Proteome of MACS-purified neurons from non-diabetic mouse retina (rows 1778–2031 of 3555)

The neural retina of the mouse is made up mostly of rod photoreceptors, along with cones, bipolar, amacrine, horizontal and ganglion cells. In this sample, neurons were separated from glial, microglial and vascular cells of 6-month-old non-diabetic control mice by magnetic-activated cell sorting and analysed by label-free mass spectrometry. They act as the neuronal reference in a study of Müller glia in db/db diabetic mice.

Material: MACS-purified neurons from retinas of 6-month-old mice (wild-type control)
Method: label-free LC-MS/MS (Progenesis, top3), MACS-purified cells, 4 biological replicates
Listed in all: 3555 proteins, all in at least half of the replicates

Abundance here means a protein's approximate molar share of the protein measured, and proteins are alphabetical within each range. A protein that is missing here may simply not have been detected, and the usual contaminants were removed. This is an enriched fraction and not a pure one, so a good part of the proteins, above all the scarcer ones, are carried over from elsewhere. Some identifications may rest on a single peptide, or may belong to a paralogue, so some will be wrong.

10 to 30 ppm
gene,name,organism
AAGAB,Aagab,
AARSD1,Aarsd1,
ABCB10,,
ABHD10,,
ACP6,,
ADAL,,
ADO,,
AGPS,,
AKR7A5,,
AKTIP,Aktip,
ALDH18A1,,
ANK2,,
ANP32E,,
ARF2,,
ARFGEF1,Arfgef1,
ARFGEF2,Arfgef2,
ARIH1,,
ARPC5L,,
ATG7,,
ATP6V1F,,
ATP8A1,,
ATXN10,,
AUP1,,
BC031181,BC031181 protein,Phodopus roborovskii
BICD1,,
BTF3L4,,
BUD31,,
CACNA2D4,Cacna2d4,
CAD,,
CAMK2A,,
CAMK2B,,
CFAP43,,
CHMP6,,
CLDND1,Cldnd1,
CLIC4,,
CLPTM1,Clptm1,
CMTM4,,
CNIH4,,
CNOT7,,
CNP,,
COLGALT1,Colgalt1,
COX15,,
CPLX2,,
CPLX3,,
CPNE3,,
CSNK1A1,,
CTSA,,
CUL4A,,
DCTN2,,
DDHD1,,
DESI2,,
DHRS7B,,
DIP2B,,
DLG2,,
DNAJC3,Dnajc3,
DRG2,,
DUSP13,,
EEF1E1,,
EIF2B2,,
EIF3I,,
EPB4.1L1,,
EPB4.1L5,,
EPHB2,,
ETHE1,,
EXOG,,
FAF2,,
Fam114a2,F1142 protein,Rhegmatorhina hoffmannsi
FAM21,,
FBXO22,,
FRMD5,,
FTO,,
FXR1,,
G6PC3,,
GABBR2,Gabbr2,
GABRA2,Gabra2,
GALK2,,
GANC,,
GART,,
GLMN,,
Gm10053,Gm10053 protein,Phodopus roborovskii
GM3898,,
GM4950,,
GPR108,,
GPR180,,
GRM7,,
HARS2,,
HCCS,,
HDLBP,Hdlbp,
HMGCL,Hmgcl,
HNMT,,
HPCA,,
HSDL2,,
HSPH1,,
ILVBL,Ilvbl,
IMPDH2,Impdh2,
INPP4A,,
INVS,,
IST1,,
ISYNA1,Isyna1,
ITM2B,,
KCND3,,
KCNK1,,
KDELR1,Kdelr1,
KPNA2,,
KPNA6,,
KRT42,,
LARS,,
LHPP,,
LMO3,,
LPCAT2,Lpcat2,
LRIT2,,
LRRC57,,
LSM2,,
LUC7L3,,
LYAR,,
MAP2,,
MARS,,
METAP2,Metap2,
MGEA5,,
MICU3,,
MIEN1,,
MOB1B,,
MRPS7,,
MSN,,
MT-ND4L,,
MTHFD1,Mthfd1,
MTIF2,,
MTOR,,
MYOF,,
NAA25,,
NAA38,,
NAMPT,Nampt,
NDUFA1,Ndufa1,
NDUFAF1,Ndufaf1,
NRCAM,Nrcam,
NT5DC3,,
NUBPL,Nubpl,
NXF1,,
NXNL1,,
OSBP2,,
OSBPL2,Osbpl2,
PACS1,,
PALM,,
PCBP4,,
PCK2,,
PDCD6,,
PDK3,,
PGM1,,
PIGG,,
PIP5K1C,,
PITRM1,Pitrm1,
PLCL1,,
PLGRKT,Plgrkt,
PLSCR1,Plscr1,
PMM2,,
PNPLA8,Pnpla8,
POLDIP2,Poldip2,
POLR2A,,
POLR2H,,
PPAP2C,,
PPM1A,,
PPM1G,,
PPP4C,,
PREB,,
PRKG1,,
PRPSAP1,Prpsap1,
PSMB1,,
PSME3,,
PTPRD,Ptprd,
QTRT1,,
RAB24,,
RAB39B,,
RABGGTA,Rabggta,
RALGAPA1,Ralgapa1,
RBMXL1,Rbmxl1,
RCN1,,
RIC8B,,
RNF170,,
RPL13,,
RPLP1,,
RPLP2,,
RPS12,,
RPS14,,
RQCD1,,
RRP12,,
SCAF4,,
SCRN2,,
SEC11C,,
SERP1,,
SF3B6,,
SFXN4,,
SGIP1,,
SLC16A3,,
SLC25A27,,
SLC7A5,,
SLC7A8,,
SLC9A6,,
SMAP1,,
SMPD2,,
SNRPE,Snrpe,
SNRPN,Snrpn,
SNX1,,
SNX27,,
SPAG9,,
SRGAP3,Srgap3,
SRP14,,
SRP68,,
SRSF1,,
SRSF4,,
STARD10,Stard10,
STX12,,
STX5A,,
STXBP5,Stxbp5,
SUPT6,,
SV2C,,
SYT2,,
TGOLN1,Tgoln1,
THOC2,,
TIMM17B,,
TLN2,,
TM9SF4,,
Tmem167,Protein kish,Mus musculus
TMEM50B,,
TMEM67,,
TOP1,,
TOR1AIP1,,
TPT1,,
TRA2A,,
TRAPPC2L,Trappc2l,
TRAPPC4,Trappc4,
TRAPPC6B,Trappc6b,
TRMT5,,
TSPAN7,Tspan7,
TTC7B,,
TXNDC8,Txndc8,
UAP1,,
UBE2I,,
UBR4,,
UBXN4,,
UQCC2,,
USP12,,
VAMP4,,
VAPB,,
VMP1,,
VPS25,,
VPS45,,
WDR20,,
WDR44,,
WDR47,,
WDR5,,
WRB,,
YBX1,,
YBX3,,
ZFP719,,